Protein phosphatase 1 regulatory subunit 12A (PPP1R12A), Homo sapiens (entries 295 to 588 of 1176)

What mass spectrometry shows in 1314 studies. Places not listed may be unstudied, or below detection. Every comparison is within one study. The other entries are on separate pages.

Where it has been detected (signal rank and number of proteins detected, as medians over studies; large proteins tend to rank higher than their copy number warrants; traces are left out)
• urothelial tumor cells; #940 of 3700 (1 study)
• induced regulatory T cells; #910 of 3500 (1 study)
• Caco-2 cells (Homo sapiens with Severe acute respiratory syndrome coronavirus 2); #1100 of 5100 (4 studies, 690 to 1700)
• PANC-1 and stellate cell co-culture; #730 of 2200 (1 study)
• Ishikawa cells; #1100 of 5400 (2 studies, 530 to 1700)
• DU145 cells; #1200 of 6200 (2 studies, 1000 to 1400)
• ovarian tumor; #1300 of 7300 (3 studies, 910 to 2800)
• alveolar type 2 epithelial cells; #790 of 2600 (1 study)
• liver endothelial cells; #1400 of 8400 (1 study)
• Calu-3 cells (Homo sapiens with Severe acute respiratory syndrome coronavirus 2); #1300 of 7400 (4 studies, 480 to 2100)
• SQ20B cells; #890 of 3200 (1 study)
• cortical organoids; #1100 of 4900 (3 studies, 460 to 1300)
• OVCAR-3 cells; #1300 of 7300 (3 studies, 740 to 2000)
• HAP1 cells; #1300 of 7000 (12 studies, middle half 620 to 1900)
• iris; #830 of 2800 (1 study)
• NIH:OVCAR-3 cells; #1100 of 4900 (1 study)
• peripheral blood mononuclear cells; #1200 of 5900 (5 studies, 170 to 1500)
• H441 cells; #1400 of 7700 (2 studies, 1100 to 1700)
• OCI-AML5 cells; #1200 of 5900 (1 study)
• WM239A cells; #1300 of 7200 (1 study)
• PeTa cells; #960 of 3700 (1 study)
• kidney endothelial cells; #1500 of 8500 (1 study)
• Huh7 cells (Homo sapiens with MERS coronavirus); #1300 of 6900 (1 study)
• HCT116 cells; #1200 of 5400 (31 studies, middle half 960 to 1500)
• lung endothelial cells; #1500 of 8500 (1 study)
• bone marrow mesenchymal progenitor cells; #940 of 3500 (1 study)
• NCI-H292 cells; #1200 of 6000 (1 study)
• HBEC3-KT cells; #1100 of 4600 (1 study)
• cardiac fibroblasts; #910 of 3200 (2 studies, 730 to 1100)
• chronic lymphocytic leukemia cells; #1000 of 3800 (3 studies, 800 to 2400)
• intermediate monocytes; #1000 of 4100 (1 study)
• trophoblast stem cells; #1200 of 5200 (2 studies, 500 to 1900)
• brain endothelial cells; #1500 of 8500 (1 study)
• Calu-3 cells; #1400 of 7400 (2 studies)
• MAST109 cells; #1500 of 8700 (1 study)
• ileum; #980 of 3500 (1 study)
• cardiac endothelial cells; #1500 of 8400 (1 study)
• A375 cells; #1300 of 5800 (15 studies, middle half 1100 to 1800)
• white matter; #1400 of 6900 (1 study)
• naive pluripotent stem cells; #1100 of 4300 (1 study)
• chorionic villus; #430 of 680 (1 study)
• Flp-In T-REx 293 cells; #1500 of 8300 (1 study)
• U937 cells; #1300 of 6100 (4 studies, 1100 to 1500)
• ChiPS4 cells; #1000 of 3900 (1 study)
• thymus; #920 of 3100 (1 study)
• Huh7 cells; #1400 of 7000 (12 studies, middle half 1000 to 1700)
• HL-60 cells; #1300 of 5800 (2 studies, 700 to 1800)
• BT40 cells; #1100 of 4600 (1 study)
• activated CD4+ T cells; #980 of 3400 (1 study)
• hematopoietic stem cells; #980 of 3500 (1 study)
• cultured cancer cells; #1500 of 8300 (1 study)
• DKFZ-BT66 cells; #1300 of 5700 (1 study)
• prostate; #840 of 2500 (4 studies, 240 to 2300)
• NT2-D1 cells; #1200 of 4800 (1 study)
• CD8+ T cell clones; #900 of 2800 (1 study)
• saliva; #500 of 890 (2 studies, 320 to 680)
• BT-474 cells; #1300 of 5800 (4 studies, 450 to 1500)
• T24 cells; #1100 of 4400 (4 studies, 550 to 1500)
• endothelial colony forming cells; #1600 of 8300 (1 study)
• low-density neutrophils; #970 of 3200 (1 study)
• ME-1 cells; #1300 of 5800 (1 study)
• DKFZ-BT40 cells; #1300 of 5600 (1 study)
• H1792 cells; #920 of 2900 (1 study)
• HT-29 cells; #1500 of 7500 (5 studies, 390 to 2700)
• paraganglioma; #1000 of 3500 (1 study)
• OVCAR-8 cells; #1300 of 6000 (3 studies, 400 to 1600)
• left ventricle myocardium; #910 of 2800 (1 study)
• JeKo-1 cells; #1300 of 5500 (1 study)
• hippocampus; #1100 of 4200 (3 studies, 720 to 1700)
• SiHa cells (Homo sapiens with Human papillomavirus type 16); #1100 of 3900 (1 study)
• 3D bone model; #1000 of 3300 (1 study)
• MKL-1 cells (Homo sapiens with Merkel cell polyomavirus); #1100 of 3900 (1 study)
• MOLT-4 cells; #1300 of 5600 (2 studies, 960 to 1600)
• uterosacral ligament; #510 of 870 (1 study)
• JHOC-5 cells; #1400 of 6900 (2 studies, 920 to 2000)
• bone marrow plasma cells; #1200 of 4400 (2 studies, 550 to 1800)
• PLB-985 cells; #1300 of 5900 (1 study)
• left ventricle; #1300 of 5600 (4 studies, 1200 to 2200)
• B-ALL cells; #750 of 1800 (1 study)
• iPSC-derived cardiomyocyte differentiation culture; #1200 of 4400 (1 study)
• WaGa cells (Homo sapiens with Merkel cell polyomavirus); #1100 of 4200 (1 study)
• iPS cells; #1000 of 3400 (5 studies, 950 to 1100)
• iPSC-derived cardiomyocytes; #1000 of 3300 (7 studies, 480 to 1600)
• tonsil; #1300 of 5000 (1 study)
• SU.86.86 cells; #1600 of 7900 (1 study)
• 293T cells (Homo sapiens with Severe acute respiratory syndrome coronavirus 2); #1600 of 7600 (1 study)
• high-grade glioma; #1000 of 3500 (2 studies, 960 to 1100)
• brown adipocytes; #980 of 3100 (1 study)
• 293T cells; #1600 of 7600 (1 study)
• frontal lobe; #980 of 3000 (1 study)
• KM12 cells; #1300 of 5500 (2 studies, 450 to 2200)
• T cells; #1100 of 3900 (6 studies, 930 to 1400)
• naive B cells; #1000 of 3300 (2 studies, 850 to 1200)
• SCaBER cells; #1300 of 5400 (1 study)
• carotid artery; #840 of 2200 (1 study)
• 451Lu cells; #1100 of 4000 (1 study)
• GP2d cells; #1400 of 6200 (1 study)
• VCaP cells; #1400 of 6300 (2 studies, 900 to 2000)
• myotubes; #910 of 2500 (3 studies, 890 to 1300)
• NB4 cells; #1300 of 4900 (2 studies, 1200 to 1400)
• colon; #1200 of 4300 (8 studies, middle half 1100 to 1300)
• medulloblastoma tumor; #1700 of 8300 (1 study)
• BLM cells; #1600 of 7700 (1 study)
• A549 cells (Homo sapiens with Severe acute respiratory syndrome coronavirus 2); #1200 of 4100 (4 studies, 480 to 2000)
• pancreatic islets; #1300 of 4700 (3 studies, 1000 to 2000)
• transplanted colon organoids; #1300 of 4700 (1 study)
• gingival crevicular fluid (Homo sapiens with microbial community); #910 of 2500 (1 study)
• epidermis; #910 of 2400 (2 studies, 350 to 1500)
• lung tumor; #1300 of 4700 (5 studies, 1300 to 2200)
• AGS cells; #1300 of 5300 (3 studies, 1300 to 1600)
• ACH-3P cells; #940 of 2600 (1 study)
• vertebra bone marrow; #1400 of 5400 (1 study)
• QBI-293 cells; #1600 of 7000 (1 study)
• gastric cancer cell lines; #1600 of 7500 (1 study)
• telencephalic organoids; #1400 of 5900 (1 study)
• A431 cells; #1700 of 7900 (3 studies, 1000 to 2500)
• heart left ventricle; #1400 of 5500 (3 studies, 910 to 1600)
• perirhinal cortex; #1300 of 4900 (1 study)
• carotid atherosclerotic plaque; #1000 of 3000 (2 studies, 240 to 1800)
• PL-21 cells; #1400 of 5700 (1 study)
• HCA2 fibroblasts; #830 of 2000 (1 study)
• neural progenitor cells; #1400 of 5700 (5 studies, 350 to 2200)
• AsPC-1 cells; #1200 of 4000 (3 studies, 1200 to 1400)
• pancreatic cancer cell lines; #1100 of 3500 (1 study)
• ABC-1 cells; #1100 of 3300 (1 study)
• N/TERT keratinocytes; #1300 of 4700 (1 study)
• hESC-derived organoids; #1600 of 7200 (1 study)
• MO3.13 cells; #940 of 2400 (2 studies, 94 to 1800)
• Panc-1 cells; #1500 of 5900 (7 studies, 860 to 1900)
• H226 cells; #1100 of 3100 (1 study)
• Panc 10.05 cells; #1400 of 5500 (1 study)
• SF188 cells; #1000 of 2800 (1 study)
• trophectoderm stem cells; #1100 of 3000 (1 study)
• HCC38 cells; #600 of 960 (1 study)
• adrenal medulla; #950 of 2400 (1 study)
• AMO-1 cells; #1200 of 3900 (2 studies, 920 to 1500)
• OECM-1 cells; #1600 of 6700 (1 study)
• MCF7-TR cells; #1100 of 3100 (1 study)
• leukocytes; #580 of 880 (1 study)
• Capan-2 cells; #1400 of 4900 (1 study)
• olfactory mucosa; #1100 of 3300 (1 study)
• NCI-H1650 cells; #1100 of 3300 (1 study)
• coronary artery; #580 of 880 (1 study)
• RD cells (Homo sapiens with Enterovirus A71); #1000 of 2600 (1 study)
• COR-L24 cells; #1800 of 8500 (1 study)
• MOLM-13 cells; #1500 of 5800 (3 studies, 1200 to 1900)
• intestinal epithelial cell monolayers; #1500 of 5500 (1 study)
• hCMEC/D3 cells; #1500 of 5500 (2 studies, 1400 to 1500)
• AC16 cells; #1600 of 6500 (2 studies, 1500 to 1700)
• Kasumi-1 cells; #1300 of 4500 (3 studies, 630 to 2800)
• Caco-2 cells; #1400 of 5200 (5 studies, 970 to 1900)
• pancreatic stellate cells; #1000 of 2600 (2 studies, 550 to 1500)
• mature monocyte-derived dendritic cells; #1200 of 3800 (1 study)
• lung microvascular endothelial cells; #1300 of 4600 (1 study)
• U-87 MG cells; #1700 of 7400 (3 studies, 1500 to 3500)
• colorectal adenoma; #1400 of 5200 (2 studies, 1200 to 1700)
• U2OS cells; #1400 of 5200 (18 studies, middle half 1200 to 1700)
• esophagus; #1200 of 3400 (5 studies, 480 to 1500)
• liver sinusoidal endothelial cells; #1700 of 6800 (1 study)
• MDA-MB-435 cells; #900 of 2000 (1 study)
• metastatic pancreatic ductal adenocarcinoma tumor; #1700 of 7000 (1 study)
• prostate cancer cells; #1800 of 8400 (2 studies, 1500 to 2100)
• HCT-15 cells; #1500 of 5900 (2 studies, 1300 to 1800)
• uterine fluid; #990 of 2400 (1 study)
• Merkel cell carcinoma xenograft tumor (Homo sapiens with Mus musculus); #2100 of 11000 (1 study)
• Jurkat cells; #1600 of 6200 (17 studies, middle half 1200 to 1700)
• medulloblastoma; #1800 of 7700 (2 studies, 1600 to 1900)
• soleus muscle; #1400 of 4700 (2 studies, 950 to 1800)
• MNT-1 cells; #1500 of 5800 (2 studies, 1200 to 1800)
• LNCaP cells; #1400 of 5000 (8 studies, middle half 1400 to 1700)
• ES-2 cells; #1400 of 4800 (1 study)
• brain microvascular endothelial cells; #1400 of 4900 (5 studies, 1200 to 1800)
• EOL-1 cells; #1600 of 5900 (1 study)
• meninges; #1000 of 2400 (1 study)
• mature monocyte-derived dendritic cells (Homo sapiens with human herpesvirus 1); #1300 of 3800 (1 study)
• pluripotent stem cells; #1500 of 5600 (1 study)
• NCI-H1975 cells; #1500 of 5500 (2 studies, 1400 to 1700)
• thyroid gland; #1300 of 4000 (3 studies, 590 to 1400)
• articular chondrocytes; #1700 of 7200 (1 study)
• OMM2.3 cells; #1200 of 3300 (1 study)
• HFE cells; #840 of 1700 (1 study)
• tumor pericytes; #1500 of 5600 (1 study)
• motor cortex; #1100 of 3000 (1 study)
• SH-SY5Y cells; #1800 of 7500 (13 studies, middle half 980 to 2100)
• lung airway cells; #790 of 1500 (1 study)
• T-REx-293 cells; #1700 of 7100 (2 studies, 1200 to 2200)
• 22Rv1 cells; #1500 of 5200 (7 studies, 830 to 2500)
• bronchial epithelial cells; #1300 of 3700 (3 studies, 880 to 1700)
• DLD-1 cells; #1300 of 4200 (8 studies, middle half 1100 to 1500)
• IMR-90 cells; #1800 of 7500 (1 study)
• AML cells; #1600 of 5800 (4 studies, 810 to 2200)
• Caki-1 cells; #970 of 2200 (1 study)
• breast tumor; #1400 of 4600 (5 studies, 830 to 2000)
• adrenal gland; #1700 of 6900 (2 studies)
• NCM460 cells; #760 of 1300 (1 study)
• H4 cells; #1500 of 5100 (1 study)
• SKM-1 cells; #1600 of 6000 (1 study)
• KYSE-270 cells; #1900 of 8300 (1 study)
• monocyte-derived mature dendritic cells; #1300 of 3900 (1 study)
• monocyte-derived mature dendritic cells (Homo sapiens with Human alphaherpesvirus 1); #1300 of 3900 (1 study)
• gastric tumor stroma; #820 of 1500 (1 study)
• skeletal muscle myotubes; #1200 of 3400 (2 studies, 750 to 1700)
• SW48 cells; #1200 of 3400 (1 study)
• SW480 cells; #1700 of 6900 (7 studies, 610 to 2400)
• LM3 cells; #1500 of 5300 (1 study)
• enteroids; #1700 of 6300 (1 study)
• lung; #1200 of 3100 (11 studies, middle half 850 to 1300)
• KG-1a cells; #1600 of 6000 (1 study)
• HSMM-C3 cells; #1400 of 4100 (1 study)
• colon mucosa; #1300 of 3700 (4 studies, 850 to 1900)
• AML blasts; #1600 of 5800 (2 studies, 1500 to 1700)
• kidney cortex; #1200 of 3100 (3 studies, 280 to 2000)
• MDA-MB-436 cells; #870 of 1600 (1 study)
• iPSC-derived endothelial cells; #1800 of 6700 (1 study)
• SW480 and SW620 cells; #1300 of 3700 (1 study)
• WPMY-1 cells; #1200 of 3100 (1 study)
• OCI-AML3 cells; #1500 of 5100 (2 studies, 1000 to 2000)
• A549-ACE2 cells (Homo sapiens with Severe acute respiratory syndrome coronavirus 2); #1600 of 5700 (3 studies, 500 to 2600)
• colorectal tumor; #1400 of 4000 (5 studies, 340 to 2800)
• SUIT-2.028 cells; #900 of 1700 (1 study)
• 2102Ep cells; #1200 of 3200 (1 study)
• umbilical vein endothelial cells; #1400 of 4100 (6 studies, 840 to 2500)
• BEAS-2B cells; #1600 of 5100 (2 studies, 1400 to 1700)
• CD4+ T cells; #1900 of 7700 (3 studies, 940 to 3400)
• SNU-387 cells; #1700 of 6300 (2 studies, 1300 to 2100)
• cerebral organoids; #1600 of 5700 (8 studies, middle half 1300 to 2100)
• melanoma tumor; #1100 of 2700 (1 study)
• colon goblet cells; #1800 of 6800 (1 study)
• MEG-01 cells; #1900 of 7300 (2 studies, 1500 to 2200)
• HMEC-1 cells; #1300 of 3300 (1 study)
• EGI-1 cells; #1700 of 5800 (1 study)
• mature monocyte-derived dendritic cells (Homo sapiens with human herpesvirus 2); #1400 of 3800 (1 study)
• induced hepatocytes; #1700 of 5900 (1 study)
• monocyte-derived mature dendritic cells (Homo sapiens with Human alphaherpesvirus 2); #1400 of 3900 (1 study)
• MDA-MB-468 cells; #1600 of 5600 (5 studies, 1300 to 2100)
• SW1710 cells; #1100 of 2500 (1 study)
• colon cancer cells; #1700 of 6100 (1 study)
• THP-1 macrophages (Homo sapiens with Vaccinia virus); #1900 of 7200 (1 study)
• K562 cells; #1700 of 6200 (20 studies, middle half 1200 to 2700)
• MIA PaCa-2 cells; #1700 of 5600 (10 studies, middle half 1300 to 2200)
• intestinal organoid monolayers (Homo sapiens with microbial community); #1800 of 6300 (1 study)
• TEX cells; #1800 of 6800 (1 study)
• middle temporal gyrus; #1300 of 3200 (1 study)
• A549-ACE2 cells; #1700 of 5700 (3 studies, 600 to 2600)
• glioblastoma cells; #1800 of 6400 (5 studies, 870 to 2200)
• PC-3 and PC-3M cells; #1200 of 2600 (1 study)
• oral squamous cell carcinoma; #1500 of 4600 (1 study)
• MM6 cells; #1700 of 5900 (1 study)
• iPSC-derived macrophages; #1500 of 4500 (4 studies, 1000 to 2200)
• keratinocytes; #1400 of 4100 (6 studies, 630 to 2200)
• head and neck squamous cell carcinoma tumor; #2200 of 9200 (1 study)
• PC-3 cells; #1700 of 5800 (10 studies, middle half 1300 to 2100)
• pancreatic cancer cells; #1800 of 6300 (3 studies, 1100 to 2200)
• HEK293T cells; #1700 of 5500 (41 studies, middle half 960 to 2300)
• meningioma; #1100 of 2100 (1 study)
• MFM223 and MDA-MB-231 cells; #1900 of 6900 (1 study)
• pluripotent stem cell-derived neurons; #1500 of 4100 (1 study)
• peripheral blood leukemia cells; #1700 of 5600 (3 studies, 1700 to 2400)
• SW620 cells; #1900 of 6700 (4 studies, 1100 to 2400)
• pancreas; #1800 of 6200 (3 studies, 1100 to 3000)
• heart; #1400 of 3500 (4 studies, 650 to 2500)
• VM-Cub-1 cells; #1100 of 2400 (1 study)
• HEK293 cells; #1800 of 6000 (45 studies, middle half 1200 to 2300)
• NBL-S cells; #1500 of 3900 (1 study)
• SK-HEP-1 cells; #1400 of 3600 (1 study)
• sensorimotor cortex; #1300 of 3200 (1 study)
• THP-1 cells; #1800 of 5500 (14 studies, middle half 1400 to 2100)
• hippocampal graft (Homo sapiens with Mus musculus); #2100 of 7600 (1 study)
• liver metastasis; #2000 of 7000 (1 study)
• endometrial stromal cells; #850 of 1300 (1 study)
• induced neurons; #1800 of 5900 (5 studies, 1500 to 2600)
• glioblastoma stem cells; #1300 of 2900 (2 studies, 880 to 1700)
• iPSC-derived cortical neurons; #1800 of 5500 (2 studies, 1200 to 2300)
• A673 cells; #1800 of 5900 (2 studies, 1400 to 2300)
• subcutaneous adipose tissue; #1700 of 4800 (2 studies, 1400 to 1900)
• acute myeloid leukemia cells; #1600 of 4300 (1 study)
• HPDE cells; #1200 of 2500 (1 study)
• HEL cells; #1800 of 5500 (1 study)
• brain; #1700 of 5100 (3 studies, 1600 to 2000)
• Huh1 cells; #1800 of 5900 (2 studies, 1600 to 2100)
• cultured adipocytes; #1900 of 6000 (1 study)
• NLF cells; #1500 of 3600 (1 study)
• SK-MEL-2 cells; #2000 of 6600 (1 study)
• SW1463 cells; #2300 of 8600 (1 study)
• metastatic tumor; #1100 of 2100 (1 study)
• Mono-Mac-6 cells; #1900 of 6000 (1 study)
• MV4-11 cells; #2000 of 6700 (5 studies, 1500 to 2600)
• interventricular septum; #1800 of 5400 (1 study)
• H1688 cells; #1200 of 2200 (1 study)
• NCI-H838 cells; #1400 of 3100 (1 study)
• pancreatic tumor epithelium; #1400 of 3200 (1 study)
• epithelium overlying fibroblastic foci; #1300 of 2500 (1 study)
• MCF10A cells; #1700 of 4500 (10 studies, middle half 1400 to 1900)
• glioblastoma tumor; #1400 of 3100 (1 study)